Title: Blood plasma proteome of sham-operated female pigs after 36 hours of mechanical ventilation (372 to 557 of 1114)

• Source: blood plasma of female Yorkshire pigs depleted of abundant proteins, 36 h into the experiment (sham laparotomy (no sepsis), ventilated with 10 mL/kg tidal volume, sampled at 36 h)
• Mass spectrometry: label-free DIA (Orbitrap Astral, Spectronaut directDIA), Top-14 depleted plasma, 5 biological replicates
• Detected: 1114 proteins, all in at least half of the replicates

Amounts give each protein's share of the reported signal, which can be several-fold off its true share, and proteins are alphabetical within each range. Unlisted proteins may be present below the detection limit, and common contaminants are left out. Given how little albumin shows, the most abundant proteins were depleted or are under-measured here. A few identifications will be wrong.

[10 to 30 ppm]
{"gene name": "A0A287ADE7", "name": "Ig-like domain-containing protein"}
{"gene name": "A0A287AE51", "name": "Ig-like domain-containing protein"}
{"gene name": "A0A287BLF6", "name": "Sushi domain-containing protein"}
{"gene name": "A0A4X1STL2", "name": "RNA polymerase II subunit A C-terminal domain phosphatase SSU72"}
{"gene name": "A0A4X1W843", "name": "LDL receptor related protein 1"}
{"gene name": "A0A8W4FC67", "name": "Ig-like domain-containing protein"}
{"gene name": "A0A8W4FI53", "name": "Ig-like domain-containing protein"}
{"gene name": "ABI3BP", "name": "ABI family member 3 binding protein"}
{"gene name": "ACAT2", "name": "acetyl-CoA C-acetyltransferase"}
{"gene name": "ACSS2", "name": "Propionate--CoA ligase"}
{"gene name": "ACTR2", "name": "Actin-related protein 2"}
{"gene name": "ADAMDEC1", "name": "ADAM like decysin 1"}
{"gene name": "ADAMTS1", "name": "ADAM metallopeptidase with thrombospondin type 1 motif 1"}
{"gene name": "AFP", "name": "Alpha-fetoprotein"}
{"gene name": "ALCAM", "name": "CD166 antigen"}
{"gene name": "ALDOB", "name": "Fructose-bisphosphate aldolase"}
{"gene name": "AVIL", "name": "Advillin"}
{"gene name": "B4GALT1", "name": "Beta-1,4-galactosyltransferase"}
{"gene name": "BCAM", "name": "Basal cell adhesion molecule"}
{"gene name": "BCHE", "name": "Cholinesterase"}
{"gene name": "BHMT", "name": "Betaine--homocysteine S-methyltransferase 1"}
{"gene name": "BLMH", "name": "Bleomycin hydrolase"}
{"gene name": "C1RL", "name": "Complement C1r subcomponent like"}
{"gene name": "CA1", "name": "Carbonic anhydrase"}
{"gene name": "CA2", "name": "Carbonic anhydrase"}
{"gene name": "CACNA2D1", "name": "Calcium voltage-gated channel auxiliary subunit alpha2delta 1"}
{"gene name": "CALR", "name": "Calreticulin"}
{"gene name": "CANX", "name": "Calnexin"}
{"gene name": "CAPN1", "name": "Calpain-1 catalytic subunit"}
{"gene name": "CCL16", "name": "C-C motif chemokine"}
{"gene name": "CD68", "name": "CD68 molecule"}
{"gene name": "CDH11", "name": "Cadherin 11"}
{"gene name": "CDH13", "name": "Cadherin-13"}
{"gene name": "CDH2", "name": "Cadherin-2"}
{"gene name": "CDH6", "name": "Cadherin-6"}
{"gene name": "CEACAM1", "name": "Uncharacterized protein"}
{"gene name": "CFL1", "name": "Cofilin-1"}
{"gene name": "CHGA", "name": "Chromogranin-A"}
{"gene name": "CHIA", "name": "chitinase"}
{"gene name": "CKB", "name": "Creatine kinase B-type"}
{"gene name": "CLCA1", "name": "Calcium-activated chloride channel regulator 1"}
{"gene name": "CNTN1", "name": "Contactin-1"}
{"gene name": "CNTN3", "name": "Contactin-3"}
{"gene name": "COL10A1", "name": "Collagen type X alpha 1 chain"}
{"gene name": "COL18A1", "name": "Collagen type XVIII alpha 1 chain"}
{"gene name": "COL5A2", "name": "Collagen alpha-2(V) chain"}
{"gene name": "COL6A1", "name": "Collagen type VI alpha 1 chain"}
{"gene name": "COL6A2", "name": "Collagen type VI alpha 2 chain"}
{"gene name": "COL6A3", "name": "Collagen type VI alpha 3 chain"}
{"gene name": "CORO1A", "name": "Coronin"}
{"gene name": "CSF1", "name": "Macrophage colony-stimulating factor 1"}
{"gene name": "CSF1R", "name": "receptor protein-tyrosine kinase"}
{"gene name": "CTSZ", "name": "cathepsin X"}
{"gene name": "CYTL1", "name": "Cytokine like 1"}
{"gene name": "DEFB1", "name": "Beta-defensin 1"}
{"gene name": "DPEP2", "name": "Dipeptidase"}
{"gene name": "DSG2", "name": "Desmoglein 2"}
{"gene name": "EIF2S3", "name": "Eukaryotic translation initiation factor 2 subunit 3"}
{"gene name": "EIF3A", "name": "Eukaryotic translation initiation factor 3 subunit A"}
{"gene name": "ENO1", "name": "phosphopyruvate hydratase"}
{"gene name": "EXT1", "name": "Exostosin glycosyltransferase 1"}
{"gene name": "F7", "name": "Coagulation factor VII"}
{"gene name": "FAM20C", "name": "Extracellular serine/threonine protein kinase FAM20C isoform X1"}
{"gene name": "FBLN5", "name": "Fibulin-5"}
{"gene name": "FCGR3A", "name": "Low affinity immunoglobulin gamma Fc region receptor III-A"}
{"gene name": "FERMT3", "name": "FERM domain containing kindlin 3"}
{"gene name": "FGL2", "name": "Fibrinogen like 2"}
{"gene name": "FLNC", "name": "Filamin C"}
{"gene name": "FMOD", "name": "Fibromodulin"}
{"gene name": "FSTL1", "name": "Follistatin-related protein 1"}
{"gene name": "FUCA1", "name": "Alpha-L-fucosidase"}
{"gene name": "GAPDH", "name": "Glyceraldehyde-3-phosphate dehydrogenase"}
{"gene name": "GDF2", "name": "Growth differentiation factor 2"}
{"gene name": "GLIPR2", "name": "GLI pathosis related 2"}
{"gene name": "GNPDA2", "name": "Glucosamine-6-phosphate isomerase"}
{"gene name": "GNPTG", "name": "N-acetylglucosamine-1-phosphate transferase subunit gamma"}
{"gene name": "GSS", "name": "Glutathione synthetase"}
{"gene name": "HPRT1", "name": "Hypoxanthine-guanine phosphoribosyltransferase"}
{"gene name": "HSP90AA1", "name": "Heat shock protein HSP 90-alpha"}
{"gene name": "HSP90B1", "name": "Endoplasmin"}
{"gene name": "HSPA13", "name": "Heat shock 70 kDa protein 13"}
{"gene name": "HSPA8", "name": "Heat shock cognate 71 kDa protein"}
{"gene name": "HYOU1", "name": "Hypoxia up-regulated protein 1"}
{"gene name": "I3LKJ7", "name": "C4b-binding protein alpha chain isoform X1-like"}
{"gene name": "I3LSA5", "name": "Alpha-amylase"}
{"gene name": "ICAM1", "name": "Intercellular adhesion molecule 1"}
{"gene name": "ICOSLG", "name": "Ig-like domain-containing protein"}
{"gene name": "IDS", "name": "Iduronate 2-sulfatase"}
{"gene name": "IGF2R", "name": "Insulin like growth factor 2 receptor"}
{"gene name": "IGFBP5", "name": "Insulin-like growth factor-binding protein 5"}
{"gene name": "IL1R2", "name": "Interleukin 1 receptor type 2"}
{"gene name": "IL6ST", "name": "Interleukin 6 cytokine family signal transducer"}
{"gene name": "ILK", "name": "Integrin-linked protein kinase"}
{"gene name": "ISLR", "name": "Immunoglobulin superfamily containing leucine rich repeat"}
{"gene name": "ITGB1", "name": "Integrin beta-1"}
{"gene name": "KCTD12", "name": "Potassium channel tetramerization domain containing 12"}
{"gene name": "KRT8", "name": "Keratin, type II cytoskeletal 8"}
{"gene name": "LAMP2", "name": "Lysosomal associated membrane protein 2"}
{"gene name": "LAP3", "name": "Cytosol aminopeptidase"}
{"gene name": "LECT2", "name": "Leukocyte cell derived chemotaxin 2"}
{"gene name": "LMAN2", "name": "Lectin, mannose binding 2"}
{"gene name": "LTF", "name": "Lactotransferrin"}
{"gene name": "MAN1C1", "name": "alpha-1,2-Mannosidase"}
{"gene name": "MB", "name": "Myoglobin"}
{"gene name": "MBL2", "name": "Mannose-binding protein C"}
{"gene name": "MCAM", "name": "Melanoma cell adhesion molecule"}
{"gene name": "MDH1", "name": "Malate dehydrogenase, cytoplasmic"}
{"gene name": "MEGF10", "name": "Multiple EGF like domains 10"}
{"gene name": "MMP19", "name": "Matrix metallopeptidase 19"}
{"gene name": "MRC2", "name": "Mannose receptor C type 2"}
{"gene name": "MYH9", "name": "Myosin-9"}
{"gene name": "MYL12B", "name": "Myosin light chain 12B"}
{"gene name": "MYL6", "name": "Myosin light polypeptide 6"}
{"gene name": "NECTIN3", "name": "Nectin cell adhesion molecule 3"}
{"gene name": "NHERF1", "name": "Na(+)/H(+) exchange regulatory cofactor NHE-RF"}
{"gene name": "NOTCH1", "name": "Neurogenic locus notch homolog protein 1"}
{"gene name": "NOTCH2", "name": "Neurogenic locus notch homolog protein 2 isoform 1 preproprotein"}
{"gene name": "NPC2", "name": "NPC intracellular cholesterol transporter 2"}
{"gene name": "NUCB1", "name": "Nucleobindin-1"}
{"gene name": "OAF", "name": "Out at first protein homolog"}
{"gene name": "OIT3", "name": "Oncoprotein induced transcript 3"}
{"gene name": "OLFM1", "name": "Noelin isoform 4"}
{"gene name": "OS9", "name": "Endoplasmic reticulum lectin"}
{"gene name": "OTC", "name": "Ornithine transcarbamylase, mitochondrial"}
{"gene name": "PARVB", "name": "Parvin beta"}
{"gene name": "PCDH1", "name": "Protocadherin 1"}
{"gene name": "PCSK9", "name": "Proprotein convertase subtilisin/kexin type 9"}
{"gene name": "PCYOX1", "name": "Prenylcysteine oxidase 1"}
{"gene name": "PDGFRB", "name": "Platelet-derived growth factor receptor beta"}
{"gene name": "PEAR1", "name": "Platelet endothelial aggregation receptor 1"}
{"gene name": "PECAM1", "name": "Platelet endothelial cell adhesion molecule"}
{"gene name": "PGAM1", "name": "Phosphoglycerate mutase"}
{"gene name": "PGK1", "name": "Phosphoglycerate kinase 1"}
{"gene name": "PGLYRP1", "name": "Peptidoglycan-recognition protein"}
{"gene name": "PGM5", "name": "Phosphoglucomutase 5"}
{"gene name": "PLEK", "name": "Pleckstrin"}
{"gene name": "PLOD1", "name": "Procollagen-lysine,2-oxoglutarate 5-dioxygenase 1"}
{"gene name": "PPIA", "name": "Peptidyl-prolyl cis-trans isomerase A"}
{"gene name": "PPIB", "name": "Peptidyl-prolyl cis-trans isomerase"}
{"gene name": "PPIC", "name": "Peptidyl-prolyl cis-trans isomerase"}
{"gene name": "PRDX2", "name": "Peroxiredoxin-2"}
{"gene name": "PRDX6", "name": "Peroxiredoxin-6"}
{"gene name": "PROCR", "name": "Protein C receptor"}
{"gene name": "PSMA6", "name": "Proteasome subunit alpha type"}
{"gene name": "PSMB3", "name": "Proteasome subunit beta"}
{"gene name": "PSMB4", "name": "Proteasome subunit beta"}
{"gene name": "PSMB6", "name": "Proteasome 20S subunit beta 6"}
{"gene name": "PSMB8", "name": "Proteasome subunit beta"}
{"gene name": "PTPRF", "name": "Receptor-type tyrosine-protein phosphatase F"}
{"gene name": "PTPRZ1", "name": "protein-tyrosine-phosphatase"}
{"gene name": "QSOX2", "name": "Sulfhydryl oxidase"}
{"gene name": "RAB11B", "name": "RAB11B, member RAS oncogene family"}
{"gene name": "RAP1A", "name": "small monomeric GTPase"}
{"gene name": "RARRES2", "name": "Retinoic acid receptor responder protein 2"}
{"gene name": "RCN3", "name": "Reticulocalbin 3"}
{"gene name": "RDX", "name": "Radixin"}
{"gene name": "RETN", "name": "Resistin"}
{"gene name": "RSU1", "name": "Ras suppressor protein 1"}
{"gene name": "S100A8", "name": "Protein S100"}
{"gene name": "S100G", "name": "Protein S100-G"}
{"gene name": "SBDS", "name": "Ribosome maturation protein SBDS"}
{"gene name": "SCPEP1", "name": "Carboxypeptidase"}
{"gene name": "SELL", "name": "L-selectin"}
{"gene name": "SEMA4A", "name": "Semaphorin 4A"}
{"gene name": "SEMA4B", "name": "Semaphorin 4B"}
{"gene name": "SERPINA11", "name": "Serpin family A member 11"}
{"gene name": "SERPINB1", "name": "Leukocyte elastase inhibitor"}
{"gene name": "SERPINB10", "name": "Serpin B10"}
{"gene name": "SIRPA", "name": "Signal regulatory protein alpha"}
{"gene name": "SRGN", "name": "Serglycin"}
{"gene name": "TAGLN2", "name": "Transgelin"}
{"gene name": "TALDO1", "name": "Transaldolase"}
{"gene name": "TCAP", "name": "Titin-cap"}
{"gene name": "TG", "name": "Thyroglobulin"}
{"gene name": "THY1", "name": "Thy-1 membrane glycoprotein"}
{"gene name": "TIMP1", "name": "Metalloproteinase inhibitor 1"}
{"gene name": "TMSB4", "name": "Thymosin beta-4"}
{"gene name": "TNXB", "name": "Tenascin XB"}
{"gene name": "TPP1", "name": "Tripeptidyl-peptidase 1"}
{"gene name": "TSKU", "name": "Tsukushi, small leucine rich proteoglycan"}
{"gene name": "TUBA4A", "name": "Tubulin alpha chain"}
{"gene name": "TXN", "name": "Thioredoxin"}
{"gene name": "UGP2", "name": "UTP--glucose-1-phosphate uridylyltransferase"}
{"gene name": "VAT1", "name": "Synaptic vesicle membrane protein VAT-1 homolog"}
{"gene name": "YWHAB", "name": "14-3-3 protein beta/alpha"}
{"gene name": "YWHAZ", "name": "14-3-3 protein zeta/delta"}